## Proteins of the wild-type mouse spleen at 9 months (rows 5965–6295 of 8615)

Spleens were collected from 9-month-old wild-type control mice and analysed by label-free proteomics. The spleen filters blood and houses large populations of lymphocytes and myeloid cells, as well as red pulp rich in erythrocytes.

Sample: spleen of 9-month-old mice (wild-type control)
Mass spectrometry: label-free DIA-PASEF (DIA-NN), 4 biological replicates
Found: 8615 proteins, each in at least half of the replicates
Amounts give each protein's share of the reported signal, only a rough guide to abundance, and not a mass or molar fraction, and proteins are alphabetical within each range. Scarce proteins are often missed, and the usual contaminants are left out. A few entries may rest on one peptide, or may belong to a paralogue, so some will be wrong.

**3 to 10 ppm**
Abcg5 – ATP-binding cassette sub-family G member 5
Abt1 – Activator of basal transcription 1
Ache – Acetylcholinesterase
Acot12 – Acetyl-coenzyme A thioesterase
Acsm3 – Acyl-coenzyme A synthetase ACSM3, mitochondrial
Actr5 – Actin-related protein 5
Adck5 – Uncharacterized aarF domain-containing protein kinase 5
Adcy9 – Adenylate cyclase type 9
Aebp1 – Adipocyte enhancer-binding protein 1
Agmo – Alkylglycerol monooxygenase
Ahsa2 – Activator of 90 kDa heat shock protein ATPase homolog 2
Ak4 – Adenylate kinase 4, mitochondrial
Akr1c20 – Akr1c20 protein
Alas1 – 5-aminolevulinate synthase, non-specific, mitochondrial
Aldh1l2 – Mitochondrial 10-formyltetrahydrofolate dehydrogenase
Aldh3a1 – Aldehyde dehydrogenase, dimeric NADP-preferring
Alg8 – Dolichyl pyrophosphate Glc1Man9GlcNAc2 alpha-1,3-glucosyltransferase
Alpk3 – Alpha-protein kinase 3
Ankrd50 – Ankyrin repeat domain 50
Ap3s2 – AP-3 complex subunit sigma-2
Ap5m1 – AP-5 complex subunit mu-1
Aplp2 – Amyloid beta precursor like protein 2
Arhgap31 – Rho GTPase-activating protein 31
Arhgef10l – Rho guanine nucleotide exchange factor 10-like protein
Arl2bp – ADP-ribosylation factor-like protein 2-binding protein
Arl6ip4 – ADP-ribosylation factor-like protein 6-interacting protein 4
Asdurf – Asnsd1 upstream reading frame
Aspn – Asporin
Atad5 – ATPase family AAA domain-containing protein 5
Atp1b2 – Sodium/potassium-transporting ATPase subunit beta-2
Atp7b – Copper-transporting ATPase 2
Atpaf2 – ATP synthase mitochondrial F1 complex assembly factor 2
Atxn1l – Ataxin-1-like
Bco2 – Carotenoid-cleaving dioxygenase, mitochondrial
Bcor – BCL-6 corepressor
Bcr – Breakpoint cluster region protein
Bicra – BRD4-interacting chromatin-remodeling complex-associated protein
Bloc1s2 – Biogenesis of lysosome-related organelles complex 1 subunit 2
Bltp3a – Bridge-like lipid transfer protein family member 3A
Bok – Bcl-2-related ovarian killer protein
Braf – Serine/threonine-protein kinase B-raf
Brap – BRCA1-associated protein
Brd9 – Bromodomain-containing protein 9
Bub1b – Mitotic checkpoint serine/threonine-protein kinase BUB1 beta
C1qa – Complement C1q subcomponent subunit A
Ca13 – Carbonic anhydrase 13
Camkk2 – Calcium/calmodulin-dependent protein kinase kinase 2
Casp9 – Caspase-9
Cbll1 – E3 ubiquitin-protein ligase Hakai
Ccdc88a – Girdin
Ccl21a/Ccl21b/Ccl21c – C-C motif chemokine 21a
Cdc37l1 – Hsp90 co-chaperone Cdc37-like 1
Cdca8 – Borealin
Cdk5rap2 – CDK5 regulatory subunit-associated protein 2
Ceacam1 – Cell adhesion molecule CEACAM1
Cfp – Properdin
Chek2 – Serine/threonine-protein kinase Chk2
Ciao2a – Cytosolic iron-sulfur assembly component 2A
Ciz1 – CDKN1A interacting zinc finger protein 1
Cks2 – Cyclin-dependent kinases regulatory subunit 2
Cnot2 – CCR4-NOT transcription complex subunit 2
COA4 – Cytochrome c oxidase assembly factor 4 homolog, mitochondrial
Col5a1 – Collagen alpha-1(V) chain
Cops7b – COP9 signalosome complex subunit 7b
Cstf2t – Cleavage stimulation factor subunit 2 tau variant
Ctdsp1 – Carboxy-terminal domain RNA polymerase II polypeptide A small phosphatase 1
Ctso – Cathepsin O
Ctu1 – Cytoplasmic tRNA 2-thiolation protein 1
Cxadr – Coxsackievirus and adenovirus receptor homolog
Cyb561d2 – Transmembrane reductase CYB561D2
Daxx – Death domain-associated protein 6
Dcun1d2 – DCN1-like protein 2
Dennd6a – Protein DENND6A
Dgcr8 – Microprocessor complex subunit DGCR8
Dgka – Diacylglycerol kinase alpha
Diaph3 – Protein diaphanous homolog 3
Dlgap5 – Disks large-associated protein 5
Dnajb6 – DnaJ homolog subfamily B member 6
Dph5 – Diphthine methyl ester synthase
Ehmt1 – Histone-lysine N-methyltransferase EHMT1
Eif2s3y – Eukaryotic translation initiation factor 2 subunit 3, Y-linked
Eif4ebp2 – Eukaryotic translation initiation factor 4E-binding protein 2
Elmo3 – Engulfment and cell motility protein 3
Elovl5 – Very long chain fatty acid elongase 5
Ephb4 – Ephrin type-B receptor 4
Eps8l2 – Epidermal growth factor receptor kinase substrate 8-like protein 2
Erg – Transcriptional regulator ERG
Ergic2 – Endoplasmic reticulum-Golgi intermediate compartment protein 2
Ermap – Erythroid membrane-associated protein
Ess2 – Splicing factor ESS-2 homolog
Fam151b – Protein FAM151B
Fam177a1 – Protein FAM177A1
Fbxl8 – F-box/LRR-repeat protein 8
Fcgr1 – High affinity immunoglobulin gamma Fc receptor I
Fdft1 – Squalene synthase
Ferry3 – FERRY endosomal RAB5 effector complex subunit 3
Fig4 – Polyphosphoinositide phosphatase
Fmnl3 – Formin-like protein 3
Foxred1 – FAD-dependent oxidoreductase domain-containing protein 1
Gde1 – Glycerophosphodiester phosphodiesterase 1
Gemin2 – Gem-associated protein 2
Gga3 – ADP-ribosylation factor-binding protein GGA3
Gins4 – DNA replication complex GINS protein SLD5
Glcci1 – Glucocorticoid-induced transcript 1 protein
Gmeb1 – Glucocorticoid modulatory element-binding protein 1
Gna12 – Guanine nucleotide-binding protein subunit alpha-12
Gnao1 – Guanine nucleotide-binding protein G(o) subunit alpha
Gpm6a – Neuronal membrane glycoprotein M6-a
Gpr182 – G-protein coupled receptor 182
Gstm3 – Glutathione S-transferase Mu 3
Gstp3 – Glutathione S-transferase
Gtf2a2 – Transcription initiation factor IIA subunit 2
Gtpbp3 – 5-taurinomethyluridine-[tRNA] synthase subunit GTPB3, mitochondrial
Haus5 – HAUS augmin-like complex subunit 5
Hdac6 – Protein deacetylase HDAC6
Hsd17b7 – 3-keto-steroid reductase/17-beta-hydroxysteroid dehydrogenase 7
Hspb3 – Heat shock protein beta-3
Ibtk – Inhibitor of Bruton tyrosine kinase
Ifi207 – Interferon activated gene 207
Ifitm2 – Interferon-induced transmembrane protein 2
Ighmbp2 – DNA-binding protein SMUBP-2
Ighv10-3 – Immunoglobulin heavy variable V10-3
Igk – Igk protein
Igkv12-89 – Immunoglobulin kappa chain variable 12-89
Iglv3 – Immunoglobulin lambda variable 3
Ikzf5 – Zinc finger protein Pegasus
Ints12 – Integrator complex subunit 12
Irak3 – Interleukin-1 receptor-associated kinase 3
Isca1 – Iron-sulfur cluster assembly 1 homolog, mitochondrial
Islr – Immunoglobulin superfamily containing leucine-rich repeat protein
Itfg2 – KICSTOR complex protein ITFG2
Jak3 – Tyrosine-protein kinase JAK3
Jcad – Junctional cadherin 5-associated protein
Jund – Transcription factor JunD
Kank1 – KN motif and ankyrin repeat domains 1
Kat8 – Histone acetyltransferase KAT8
Khnyn – Protein KHNYN
Kifbp – KIF-binding protein
Kirrel1 – Kin of IRRE-like protein 1
Klf13 – Krueppel-like factor 13
Kti12 – Protein KTI12 homolog
Leng1 – Leukocyte receptor cluster member 1 homolog
Lmbrd1 – Lysosomal cobalamin transport escort protein LMBD1
Lmtk2 – Serine/threonine-protein kinase LMTK2
Ly6d – Lymphocyte antigen 6D
Ly86 – Lymphocyte antigen 86
Lyst – Lysosomal-trafficking regulator
Madd – MAP kinase-activating death domain protein
Map4k4 – Mitogen-activated protein kinase kinase kinase kinase 4
Map4k5 – Mitogen-activated protein kinase kinase kinase kinase 5
Mcl1 – Induced myeloid leukemia cell differentiation protein Mcl-1 homolog
Meak7 – MTOR-associated protein MEAK7
Meis1 – Homeobox protein Meis1
Micu1 – Calcium uptake protein 1, mitochondrial
Minpp1 – Multiple inositol polyphosphate phosphatase 1
Mkrn1 – E3 ubiquitin-protein ligase makorin-1
Mlx – Max-like protein X
Mocs2 – Molybdopterin synthase sulfur carrier subunit
Mpdz – Multiple PDZ domain protein
Mpg – DNA-3-methyladenine glycosylase
Mrc2 – C-type mannose receptor 2
Mrfap1 – MORF4 family-associated protein 1
Mrpl42 – Large ribosomal subunit protein mL42
Mrpl55 – Large ribosomal subunit protein mL55
mt-Co3 – Cytochrome c oxidase subunit 3
Mup3 – Major urinary protein 3
Mxra8 – Matrix remodeling-associated protein 8
Myo5a – Unconventional myosin-Va
Ncapd3 – Condensin-2 complex subunit D3
Ndc1 – Nucleoporin NDC1
Ndufa4l2 – NADH dehydrogenase [ubiquinone] 1 alpha subcomplex subunit 4-like 2
Neil1 – Endonuclease 8-like 1
Nfasc – Neurofascin
Nfia – Nuclear factor 1 A-type
Nfic – Nuclear factor 1 C-type
Nhsl2 – NHS-like protein 2
Nnmt – Nicotinamide N-methyltransferase
Nod1 – Nucleotide-binding oligomerization domain-containing protein 1
Nol9 – Polynucleotide 5'-hydroxyl-kinase NOL9
Nop53 – Ribosome biogenesis protein NOP53
Notch2 – Neurogenic locus notch homolog protein 2
Nr2c2 – Nuclear receptor subfamily 2 group C member 2
Nsun6 – tRNA (cytosine(72)-C(5))-methyltransferase NSUN6
Ntaq1 – Protein N-terminal glutamine amidohydrolase
Nubp1 – Cytosolic Fe-S cluster assembly factor NUBP1
Nup42 – Nucleoporin NUP42
Ogfod3 – 2-oxoglutarate and iron-dependent oxygenase domain-containing protein 3
Opa3 – Optic atrophy 3 protein homolog
Or10a3 – Olfactory receptor
Or4a80 – Olfactory receptor
Oxld1 – Oxidoreductase-like domain-containing protein 1
P2ry12 – P2Y purinoceptor 12
P2ry13 – P2Y purinoceptor 13
Padi4 – Protein-arginine deiminase type-4
Pam – Peptidyl-glycine alpha-amidating monooxygenase
Pde4a – 3',5'-cyclic-AMP phosphodiesterase 4A
Pex7 – Peroxisomal targeting signal 2 receptor
Pglyrp2 – N-acetylmuramoyl-L-alanine amidase
Phaf1 – Phagosome assembly factor 1
Phf10 – PHD finger protein 10
Phf8 – Histone lysine demethylase PHF8
Phospho1 – Phosphoethanolamine/phosphocholine phosphatase
Pigu – GPI-anchor transamidase component PIGU
Pirb – Paired immunoglobulin-like receptor B
Pja1 – E3 ubiquitin-protein ligase Praja-1
Pkp4 – Plakophilin-4
Plaur – Urokinase plasminogen activator surface receptor
Plcb1 – 1-phosphatidylinositol 4,5-bisphosphate phosphodiesterase beta-1
Plscr1 – Phospholipid scramblase 1
Pltp – Phospholipid transfer protein
Plxnb1 – Plexin-B1
Pnp2 – Purine nucleoside phosphorylase
Polb – DNA polymerase beta
Polr1d – DNA-directed RNA polymerases I and III subunit RPAC2
Polr1g – DNA-directed RNA polymerase I subunit RPA34
Polr2l – DNA-directed RNA polymerases I, II, and III subunit RPABC5
Polr3a – DNA-directed RNA polymerase subunit
Pomp – Proteasome maturation protein
Pop4 – Ribonuclease P protein subunit p29
Ppan – Suppressor of SWI4 1 homolog
Ppm1m – Protein phosphatase 1M
Ppp1r3d – Protein phosphatase 1 regulatory subunit
Prepl – Prolyl endopeptidase-like
Prpf39 – Pre-mRNA-processing factor 39
Prrc2b – Protein PRRC2B
Ptcd2 – Pentatricopeptide repeat-containing protein 2, mitochondrial
Pten – Phosphatidylinositol 3,4,5-trisphosphate 3-phosphatase and dual-specificity protein phosphatase PTEN
Ptges – Prostaglandin E synthase
Ptprf – Receptor-type tyrosine-protein phosphatase F
Pvr – Ig-like domain-containing protein
Q9D7E4 – UPF0449 protein C19orf25 homolog
Q9D937 – Uncharacterized protein C11orf98 homolog
Rad18 – E3 ubiquitin-protein ligase RAD18
Rad51ap1 – RAD51-associated protein 1
Ralgapa2 – Ral GTPase-activating protein subunit alpha-2
Rasa2 – Ras GTPase-activating protein 2
Rbpj – Recombining binding protein suppressor of hairless
Rdh12 – Retinol dehydrogenase 12
Recql – ATP-dependent DNA helicase Q1
Rgl3 – Ral guanine nucleotide dissociation stimulator-like 3
Rhob – Rho-related GTP-binding protein RhoB
Rhof – Rho-related GTP-binding protein RhoF
Rictor – Rapamycin-insensitive companion of mTOR
Rilpl2 – RILP-like protein 2
Rint1 – RAD50-interacting protein 1
Rpf1 – Ribosome production factor 1
Rrp8 – Ribosomal RNA-processing protein 8
Rsad2 – S-adenosylmethionine-dependent nucleotide dehydratase RSAD2
Sacs – Sacsin
Sap30l – Histone deacetylase complex subunit SAP30L
Saraf – Store-operated calcium entry-associated regulatory factor
Sdc1 – Syndecan-1
Sdc4 – Syndecan-4
Secisbp2l – Selenocysteine insertion sequence-binding protein 2-like
Septin5 – Septin-5
Setx – Probable helicase senataxin
Sfxn5 – Sideroflexin-5
Sidt2 – SID1 transmembrane family member 2
Slc15a4 – Solute carrier family 15 member 4
Slc25a16 – Solute carrier family 25 member 16
Slc25a37 – Mitoferrin-1
Slc30a1 – Proton-coupled zinc antiporter SLC30A1
Slc35e1 – Solute carrier family 35 member E1
Slc38a10 – Solute carrier family 38 member 10
Slc38a5 – Sodium-coupled neutral amino acid transporter 5
Slc4a4 – Electrogenic sodium bicarbonate cotransporter 1
Slc7a7 – Y+L amino acid transporter 1
Slc7a8 – Large neutral amino acids transporter small subunit 2
Slfn1 – Schlafen family member 1
Smg9 – Nonsense-mediated mRNA decay factor SMG9
Smim12 – Small integral membrane protein 12
Snrnp27 – U4/U6.U5 small nuclear ribonucleoprotein 27 kDa protein
Sptlc1 – Serine palmitoyltransferase 1
Srek1 – Splicing regulatory glutamine/lysine-rich protein 1
Srpk2 – SRSF protein kinase 2
Ssbp3 – Single-stranded DNA-binding protein 3
Ssr3 – Translocon-associated protein subunit gamma
Stard3nl – STARD3 N-terminal-like protein
Stk11ip – Serine/threonine-protein kinase 11-interacting protein
Stk25 – Serine/threonine-protein kinase 25
Supt7l – STAGA complex 65 subunit gamma
Suv39h1 – Histone-lysine N-methyltransferase SUV39H1
Taf12 – Transcription initiation factor TFIID subunit 12
Tarbp1 – tRNA (guanosine(18)-2'-O)-methyltransferase TARBP1
Tcp11l1 – T-complex protein 11-like protein 1
Tdrd3 – Tudor domain-containing protein 3
Tdrd7 – Tudor domain-containing protein 7
Tgfbrap1 – Transforming growth factor-beta receptor-associated protein 1
Tgm6 – Protein-glutamine gamma-glutamyltransferase E
Thg1l – Probable tRNA(His) guanylyltransferase
Tmem104 – Transmembrane protein 104
Tmem106b – Transmembrane protein 106B
Tmem11 – Transmembrane protein 11, mitochondrial
Tmem14c – Transmembrane protein 14C
Tmem245 – Transmembrane protein 245
Tmem254 – Transmembrane protein 254
Tmem263 – Transmembrane protein 263
Tmem70 – Transmembrane protein 70, mitochondrial
Tor4a – Torsin-4A
Traf1 – TNF receptor-associated factor 1
Trbc2 – T cell receptor beta, constant 2
Trim26 – Tripartite motif-containing protein 26
Tspan15 – Tetraspanin-15
Ttc39c – Tetratricopeptide repeat protein 39C
Ttc7b – Tetratricopeptide repeat protein 7B
Ubac1 – Ubiquitin-associated domain-containing protein 1
Uck2 – Uridine-cytidine kinase 2
Unc119 – Protein unc-119 homolog A
Upk3b – Uroplakin-3b
Uqcc3 – Ubiquinol-cytochrome-c reductase complex assembly factor 3
Urb2 – URB2 ribosome biogenesis 2 homolog (S. cerevisiae)
Urgcp – Up-regulator of cell proliferation
Usp16 – Ubiquitin carboxyl-terminal hydrolase 16
Utp23 – rRNA-processing protein UTP23 homolog
Utp25 – U3 small nucleolar RNA-associated protein 25 homolog
Vamp4 – Vesicle-associated membrane protein 4
Vmac – Vimentin-type intermediate filament-associated coiled-coil protein
Vnn3 – Vascular non-inflammatory molecule 3
Wars2 – Tryptophan--tRNA ligase, mitochondrial
Yipf6 – Protein YIPF6
Yod1 – Ubiquitin thioesterase OTU1
Ypel5 – Protein yippee-like 5
Zdhhc20 – Palmitoyltransferase ZDHHC20
Zer1 – Protein zer-1 homolog
Zfp185 – Zinc finger protein 185
Zfyve16 – Zinc finger FYVE domain-containing protein 16
Zfyve19 – Abscission/NoCut checkpoint regulator
Zgpat – Zinc finger CCCH-type with G patch domain-containing protein
Zmym2 – Zinc finger MYM-type protein 2
Zmynd11 – Zinc finger MYND domain-containing protein 11
Znf800 – Zinc finger protein 800